== Proteins of top-14-depleted human blood plasma from a lung cancer cohort (rows 1–363 of 2181) ==

Blood plasma was collected after diagnosis and before treatment from people with lung cancer of all stages and major histologies, and from age- and sex-matched controls. Before measurement by label-free data-independent mass spectrometry, each sample was passed over a resin that removes the fourteen most abundant plasma proteins, including albumin, immunoglobulins, transferrin, alpha-1-antitrypsin and apolipoprotein A-I. This lets less abundant proteins be detected, but it also distorts the natural ranking of plasma proteins.

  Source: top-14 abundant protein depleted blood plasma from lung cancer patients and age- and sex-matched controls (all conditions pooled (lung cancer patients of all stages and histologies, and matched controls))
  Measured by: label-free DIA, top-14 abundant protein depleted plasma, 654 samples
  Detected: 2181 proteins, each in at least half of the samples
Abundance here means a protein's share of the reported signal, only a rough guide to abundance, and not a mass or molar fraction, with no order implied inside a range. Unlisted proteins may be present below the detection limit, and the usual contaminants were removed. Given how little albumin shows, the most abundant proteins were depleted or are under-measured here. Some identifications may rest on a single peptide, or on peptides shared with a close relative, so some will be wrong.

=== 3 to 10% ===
  APOA1 Apolipoprotein A-I
  C3 Complement C3
  C4A Complement C4-A
  HPX Hemopexin

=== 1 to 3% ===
  A1BG Alpha-1B-glycoprotein
  AHSG Alpha-2-HS-glycoprotein
  ALB Albumin
  AMBP Protein AMBP
  APOH Beta-2-glycoprotein 1
  AZGP1 Zinc-alpha-2-glycoprotein
  CFB Complement factor B
  CFH Complement factor H
  CP Ceruloplasmin
  GC Vitamin D-binding protein
  ITIH2 Inter-alpha-trypsin inhibitor heavy chain H2
  ITIH4 Inter-alpha-trypsin inhibitor heavy chain H4
  KNG1 Kininogen-1
  PLG Plasminogen
  SERPINA3 Alpha-1-antichymotrypsin
  SERPINC1 Antithrombin-III
  SERPING1 Plasma protease C1 inhibitor
  TTR Transthyretin

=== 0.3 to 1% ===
  AFM Afamin
  AGT Angiotensinogen
  APCS Serum amyloid P-component
  APOA4 Apolipoprotein A-IV
  APOB Apolipoprotein B-100
  APOC1 Apolipoprotein C-I
  APOC3 Apolipoprotein C-III
  APOD Apolipoprotein D
  APOE Apolipoprotein E
  C4BPA C4b-binding protein alpha chain
  C5 Complement C5
  C7 Complement component C7
  C9 Complement component C9
  CFI Complement factor I
  CLU Clusterin
  CPN2 Carboxypeptidase N subunit 2
  F2 Prothrombin
  FN1 Fibronectin
  GSN Gelsolin
  ITIH3 Inter-alpha-trypsin inhibitor heavy chain H3
  LUM Lumican
  PGLYRP2 N-acetylmuramoyl-L-alanine amidase
  RBP4 Retinol-binding protein 4
  SERPINA1 Alpha-1-antitrypsin
  SERPIND1 Heparin cofactor 2
  TF Serotransferrin
  VTN Vitronectin

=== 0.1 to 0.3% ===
  ACSM2A/ACSM2B Acyl-coenzyme A synthetase ACSM2A, mitochondrial
  AKAP11 A-kinase anchor protein 11
  AMMECR1L/AMMECR1 AMMECR1-like protein
  APOA2 Apolipoprotein A-II
  APOM Apolipoprotein M
  ASTN2 Astrotactin-2
  ATRN Attractin
  BCHE Cholinesterase
  BNC2 Zinc finger protein basonuclin-2
  C1QB Complement C1q subcomponent subunit B
  C1QC Complement C1q subcomponent subunit C
  C1R Complement C1r subcomponent
  C1RL Complement C1r subcomponent-like protein
  C1S Complement C1s subcomponent
  C2 Complement C2
  C4B Complement C4-B
  C6 Complement component C6
  C8A Complement component C8 alpha chain
  C8G Complement component C8 gamma chain
  CASR Extracellular calcium-sensing receptor
  CRP C-reactive protein
  F10 Coagulation factor X
  FAM186B Protein FAM186B
  FCN3 Ficolin-3
  FRMD8/FRMD8P1 FERM domain-containing protein 8
  GOT2 Aspartate aminotransferase, mitochondrial
  HYDIN Hydrocephalus-inducing protein homolog
  IFIT1B Protein IFIT1 homolog B
  IGFALS Insulin-like growth factor-binding protein complex acid labile subunit
  IGHA1 Immunoglobulin heavy constant alpha 1
  IGHA2 Immunoglobulin heavy constant alpha 2
  IGHG3 Immunoglobulin heavy constant gamma 3
  ITGAL Integrin alpha-L
  ITIH1 Inter-alpha-trypsin inhibitor heavy chain H1
  KLKB1 Plasma kallikrein
  L1TD1 LINE-1 type transposase domain-containing protein 1
  LRG1 Leucine-rich alpha-2-glycoprotein
  NIN Ninein
  PCDHA6 Protocadherin alpha-6
  PLXND1 Plexin-D1
  PROS1 Vitamin K-dependent protein S
  RCN1 Reticulocalbin-1
  RFC1 Replication factor C subunit 1
  SERPINA4 Kallistatin
  SERPINA6 Corticosteroid-binding globulin
  SERPINA7 Thyroxine-binding globulin
  SERPINF1 Pigment epithelium-derived factor
  SERPINF2 Alpha-2-antiplasmin
  TTBK1 Tau-tubulin kinase 1

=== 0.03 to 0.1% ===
  A2M Alpha-2-macroglobulin
  ACTB Actin, cytoplasmic 1
  ANTKMT Adenine nucleotide translocase lysine N-methyltransferase
  APOC2 Apolipoprotein C-II
  B2M Beta-2-microglobulin
  BTD Biotinidase
  C1QA Complement C1q subcomponent subunit A
  C4BPB C4b-binding protein beta chain
  C8B Complement component C8 beta chain
  CBLL2 E3 ubiquitin-protein ligase CBLL2
  CD14 Monocyte differentiation antigen CD14
  CD44 CD44 antigen
  CD5L CD5 antigen-like
  CFAP69 Cilia- and flagella-associated protein 69
  CFHR1 Complement factor H-related protein 1
  CFHR2 Complement factor H-related protein 2
  CFHR3 Complement factor H-related protein 3
  CFP Properdin
  CHIA Acidic mammalian chitinase
  CPAMD8 C3 and PZP-like alpha-2-macroglobulin domain-containing protein 8
  CPB2 Carboxypeptidase B2
  CPN1 Carboxypeptidase N catalytic chain
  CSPP1 Centrosome and spindle pole-associated protein 1
  ECM1 Extracellular matrix protein 1
  F12 Coagulation factor XII
  F13A1 Coagulation factor XIII A chain
  F13B Coagulation factor XIII B chain
  F9 Coagulation factor IX
  FAM47E Protein FAM47E
  FBLN1 Fibulin-1
  FCGBP IgGFc-binding protein
  FETUB Fetuin-B
  FNDC10 Fibronectin type III domain-containing protein 10
  FRMPD1 FERM and PDZ domain-containing protein 1
  GCN1 Stalled ribosome sensor GCN1
  GOT1L1 Putative aspartate aminotransferase, cytoplasmic 2
  GP1BA Platelet glycoprotein Ib alpha chain
  GPC3 Glypican-3
  GPLD1 Phosphatidylinositol-glycan-specific phospholipase D
  GPX3 Glutathione peroxidase 3
  HABP2 Factor VII-activating protease
  HBB Hemoglobin subunit beta
  HGFAC Hepatocyte growth factor activator serine protease
  HP Haptoglobin
  HRG Histidine-rich glycoprotein
  IDE Insulin-degrading enzyme
  IGHG1 Immunoglobulin heavy constant gamma 1
  IGHG2 Immunoglobulin heavy constant gamma 2
  IGKC Immunoglobulin kappa constant
  IGKV2D-29 Immunoglobulin kappa variable 2D-29
  IGLC2/IGLC3 Immunoglobulin lambda constant 2
  IRGQ Immunity-related GTPase family Q protein
  ITGA8 Integrin alpha-8
  KIF20B Kinesin-like protein KIF20B
  LCAT Phosphatidylcholine-sterol acyltransferase
  LGALS3BP Galectin-3-binding protein
  MASP1 Mannan-binding lectin serine protease 1
  MASP2 Mannan-binding lectin serine protease 2
  MBL2 Mannose-binding protein C
  MROH1 Maestro heat-like repeat-containing protein family member 1
  MST1 Hepatocyte growth factor-like protein
  MUC16 Mucin-16
  MYOM3 Myomesin-3
  NRBP1 Nuclear receptor-binding protein
  ORM1 Alpha-1-acid glycoprotein 1
  ORM2 Alpha-1-acid glycoprotein 2
  PCDH11Y Protocadherin-11 Y-linked
  PDE4DIP Myomegalin
  PHOSPHO2 Pyridoxal phosphate phosphatase PHOSPHO2
  PON1 Serum paraoxonase/arylesterase 1
  PRKDC DNA-dependent protein kinase catalytic subunit
  PROC Vitamin K-dependent protein C
  PROZ Vitamin K-dependent protein Z
  PRXL2C Peroxiredoxin-like 2C
  PXYLP1 2-phosphoxylose phosphatase 1
  PZP Pregnancy zone protein
  SAA4 Serum amyloid A-4 protein
  SELL L-selectin
  SFMBT2 Scm-like with four MBT domains protein 2
  SLC12A2 Solute carrier family 12 member 2
  SLC20A1 Sodium-dependent phosphate transporter 1
  SPATA22 Spermatogenesis-associated protein 22
  SPEG Striated muscle preferentially expressed protein kinase
  TATDN3 Deoxyribonuclease TATDN3
  TLN1 Talin-1
  TNNI3K Serine/threonine-protein kinase TNNI3K
  TTN Titin
  UQCRB Cytochrome b-c1 complex subunit 7
  VWA3A von Willebrand factor A domain-containing protein 3A
  XAB2 Pre-mRNA-splicing factor SYF1
  YTHDC2 3'-5' RNA helicase YTHDC2
  ZC3H11B/ZC3H11A/ZC3H11C Zinc finger CCCH domain-containing protein 11B
  ZNF451 E3 SUMO-protein ligase ZNF451
  ZNF705D/ZNF705B Zinc finger protein 705D

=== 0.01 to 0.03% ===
  ABCA3 Phospholipid-transporting ATPase ABCA3
  ACACA Acetyl-CoA carboxylase 1
  ADIPOQ Adiponectin
  AFDN Afadin
  AHNAK2 Protein AHNAK2
  ALDH4A1 Delta-1-pyrroline-5-carboxylate dehydrogenase, mitochondrial
  ALDH6A1 Methylmalonate-semialdehyde/malonate-semialdehyde dehydrogenase [acylating], mitochondrial
  AMOTL1 Angiomotin-like protein 1
  ANPEP Aminopeptidase N
  APMAP Adipocyte plasma membrane-associated protein
  APOC4 Apolipoprotein C-IV
  APOF Apolipoprotein F
  APOL1 Apolipoprotein L1
  ARHGAP21 Rho GTPase-activating protein 21
  ATXN2L Ataxin-2-like protein
  B3GALT5 Beta-1,3-galactosyltransferase 5
  B3GAT3 Galactosylgalactosylxylosylprotein 3-beta-glucuronosyltransferase 3
  BIN2 Bridging integrator 2
  C16orf78 Uncharacterized protein C16orf78
  CA1 Carbonic anhydrase 1
  CA2 Carbonic anhydrase 2
  CD163 Scavenger receptor cysteine-rich type 1 protein M130
  CDH5 Cadherin-5
  CFHR4 Complement factor H-related protein 4
  CHMP3 Charged multivesicular body protein 3
  CNDP1 Beta-Ala-His dipeptidase
  CNN2 Calponin-2
  COL16A1 Collagen alpha-1(XVI) chain
  COLEC11 Collectin-11
  COMP Cartilage oligomeric matrix protein
  CRISP3 Cysteine-rich secretory protein 3
  CST3 Cystatin-C
  CTBS Di-N-acetylchitobiase
  DBH Dopamine beta-hydroxylase
  DCDC1 Doublecortin domain-containing protein 1
  DLST Dihydrolipoyllysine-residue succinyltransferase component of 2-oxoglutarate dehydrogenase complex, mitochondrial
  DNAH17 Dynein axonemal heavy chain 17
  DOCK7 Dedicator of cytokinesis protein 7
  EEF2 Elongation factor 2
  EFEMP1 EGF-containing fibulin-like extracellular matrix protein 1
  EPSTI1 Epithelial-stromal interaction protein 1
  F11 Coagulation factor XI
  F5 Coagulation factor V
  FANCD2 Fanconi anemia group D2 protein
  FCN1 Ficolin-1
  FCN2 Ficolin-2
  FGA Fibrinogen alpha chain
  FGB Fibrinogen beta chain
  FGG Fibrinogen gamma chain
  GEMIN2 Gem-associated protein 2
  GFM2 Ribosome-releasing factor 2, mitochondrial
  GGH Gamma-glutamyl hydrolase
  GIPC1 PDZ domain-containing protein GIPC1
  GPD1L Glycerol-3-phosphate dehydrogenase 1-like protein
  GRID2IP Delphilin
  HBG1 Hemoglobin subunit gamma-1
  HERC2 E3 ubiquitin-protein ligase HERC2
  HPSE2 Inactive heparanase-2
  HTR3C 5-hydroxytryptamine receptor 3C
  ICAM2 Intercellular adhesion molecule 2
  IGFBP6 Insulin-like growth factor-binding protein 6
  IGHM Immunoglobulin heavy constant mu
  IGKV3-7 Probable non-functional immunoglobulin kappa variable 3-7
  IGKV4-1 Immunoglobulin kappa variable 4-1
  IL1RAP Interleukin-1 receptor accessory protein
  JPH1 Junctophilin-1
  KLHDC8B Kelch domain-containing protein 8B
  LAMP2 Lysosome-associated membrane glycoprotein 2
  LBP Lipopolysaccharide-binding protein
  LCP1 Plastin-2
  LDHB L-lactate dehydrogenase B chain
  LMLN Leishmanolysin-like peptidase
  LONP2 Lon protease homolog 2, peroxisomal
  LPA Apolipoprotein(a)
  LTBP2 Latent-transforming growth factor beta-binding protein 2
  LYVE1 Lymphatic vessel endothelial hyaluronic acid receptor 1
  MAN1B1 Endoplasmic reticulum mannosyl-oligosaccharide 1,2-alpha-mannosidase
  MDM4 Protein Mdm4
  MRRF Ribosome-recycling factor, mitochondrial
  MSL3 MSL complex subunit 3
  MTNAP1 Mitochondrial nucleoid-associated protein 1
  NCAM1 Neural cell adhesion molecule 1
  NFKB1 Nuclear factor NF-kappa-B p105 subunit
  NGF Beta-nerve growth factor
  NOMO3/NOMO1/NOMO2 BOS complex subunit NOMO3
  NPFFR2 Neuropeptide FF receptor 2
  OTUD6A OTU domain-containing protein 6A
  PCDHGA10 Protocadherin gamma-A10
  PCYOX1 Prenylcysteine oxidase 1
  PEPD Xaa-Pro dipeptidase
  PER1 Period circadian protein homolog 1
  PI16 Peptidase inhibitor 16
  PIP4K2C Phosphatidylinositol 5-phosphate 4-kinase type-2 gamma
  PLEKHM1 Pleckstrin homology domain-containing family M member 1
  PLTP Phospholipid transfer protein
  POLR1E DNA-directed RNA polymerase I subunit RPA49
  PPM1G Protein phosphatase 1G
  PRDX2 Peroxiredoxin-2
  PRG4 Proteoglycan 4
  PRSS23 Serine protease 23
  PSPH Phosphoserine phosphatase
  PTGDS Prostaglandin-H2 D-isomerase
  Q6ZS46 Putative uncharacterized protein FLJ45840
  REC8 Meiotic recombination protein REC8 homolog
  RNF17 RING finger protein 17
  RNF40 E3 ubiquitin-protein ligase BRE1B
  RPS6KA2 Ribosomal protein S6 kinase alpha-2
  S100A8 Protein S100-A8
  SAA1 Serum amyloid A-1 protein
  SAMD9L Sterile alpha motif domain-containing protein 9-like
  SELENOP Selenoprotein P
  SELPLG P-selectin glycoprotein ligand 1
  SERPINA10 Protein Z-dependent protease inhibitor
  SERPINA5 Plasma serine protease inhibitor
  SHBG Sex hormone-binding globulin
  SHPRH E3 ubiquitin-protein ligase SHPRH
  SIAE Sialate O-acetylesterase
  SIX1/SIX2 Homeobox protein SIX1
  SLC22A10 Solute carrier family 22 member 10
  SLFN12 Ribonuclease SLFN12
  ST6GALNAC2 Alpha-N-acetylgalactosaminide alpha-2,6-sialyltransferase 2
  TAFAZZIN Tafazzin
  TAX1BP1 Tax1-binding protein 1
  TCEAL7 Transcription elongation factor A protein-like 7
  TDRD3 Tudor domain-containing protein 3
  TERT Telomerase reverse transcriptase
  TFRC Transferrin receptor protein 1
  THBS4 Thrombospondin-4
  TMEM201 Transmembrane protein 201
  UNC5B Netrin receptor UNC5B
  URB1 Nucleolar pre-ribosomal-associated protein 1
  VASN Vasorin
  VCAM1 Vascular cell adhesion protein 1
  VWF von Willebrand factor
  ZNF23 Zinc finger protein 23
  ZNF550 Zinc finger protein 550

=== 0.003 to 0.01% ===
  ACACB Acetyl-CoA carboxylase 2
  CCDC7 Coiled-coil domain-containing protein 7
  CENPI Centromere protein I
  CEP131 Centrosomal protein of 131 kDa
  CEP192 Centrosomal protein of 192 kDa
  CFHR5 Complement factor H-related protein 5
  DEFA1 Neutrophil defensin 1
  EML5 Echinoderm microtubule-associated protein-like 5
  FSD1 Fibronectin type III and SPRY domain-containing protein 1
  HBA1 Hemoglobin subunit alpha
  HSPA5 Endoplasmic reticulum chaperone BiP
  IGFBP3 Insulin-like growth factor-binding protein 3
  IGHV3-7 Immunoglobulin heavy variable 3-7
  IGKV3D-11/IGKV3-11 Immunoglobulin kappa variable 3D-11
  IGLL5 Immunoglobulin lambda-like polypeptide 5
  IQGAP3 Ras GTPase-activating-like protein IQGAP3
  JCHAIN Immunoglobulin J chain
  KMT2C Histone-lysine N-methyltransferase 2C
  LAMP1 Lysosome-associated membrane glycoprotein 1
  MBNL1 Muscleblind-like protein 1
  MED27 Mediator of RNA polymerase II transcription subunit 27
  MTHFSD Methenyltetrahydrofolate synthase domain-containing protein
  MYL10 Myosin regulatory light chain 10
  OLFM1 Noelin
  PDF Peptide deformylase, mitochondrial
  PHIP PH-interacting protein
  PKP4 Plakophilin-4
  PML Protein PML
  PROCR Endothelial protein C receptor
  TG Thyroglobulin
  TGFBI Transforming growth factor-beta-induced protein ig-h3
  THSD4 Thrombospondin type-1 domain-containing protein 4
  TUT4 Terminal uridylyltransferase 4
  UBE4B Ubiquitin conjugation factor E4 B
  UTY/KDM6A Histone demethylase UTY

The top of the list is dominated by liver-made secreted proteins: hemopexin, complement components (C3, C4A, factor B, factor H), protease inhibitors of the serpin family, inter-alpha-trypsin inhibitor chains and apolipoproteins. Albumin, apolipoprotein A-I, transferrin and alpha-1-antitrypsin remain detectable only because depletion is incomplete, so their positions understate their true abundance in plasma. Values are each protein's share of total measured intensity, not absolute amounts. The replicates appear to include repeated runs of pooled quality-control plasma as well as individual samples.